**Phosphoglycerate kinase (PGK1) in Chlamydomonas reinhardtii**

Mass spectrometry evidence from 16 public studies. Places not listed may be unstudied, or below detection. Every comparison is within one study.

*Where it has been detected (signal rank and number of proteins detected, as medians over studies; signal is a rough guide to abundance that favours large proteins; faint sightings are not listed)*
cultured cells [#26 of 1900 (10 studies, middle half 22 to 39)]

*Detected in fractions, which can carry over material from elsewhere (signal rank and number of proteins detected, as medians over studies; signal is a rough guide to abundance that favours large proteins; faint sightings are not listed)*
cultured cells, culture medium [#23 of 690 (1 study)]
chloroplasts, low-density membrane [#55 of 210 (1 study)]
cultured cells, thylakoid membranes [#180 of 1300 (1 study)]
flagella, membrane and matrix [#160 of 560 (1 study)]
cultured cells, extracellular vesicles [#300 of 1400 (1 study)]

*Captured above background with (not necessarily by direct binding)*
anti-HA pull-downs from Chlamydomonas reinhardtii cells; HA-tagged uL5 pull-down (chloramphenicol) vs untagged control pull-down: 6.9× (n=3)

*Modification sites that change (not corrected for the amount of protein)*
S444 phosphorylation (CHLRE_11g467770v5): Chlamydomonas reinhardtii cells grown photoautotrophically in TP medium (strains CC-124, CC-125 and CC-4375 IFT46::YFP); high light for 24 h vs normal light: 5.4× higher (n=12)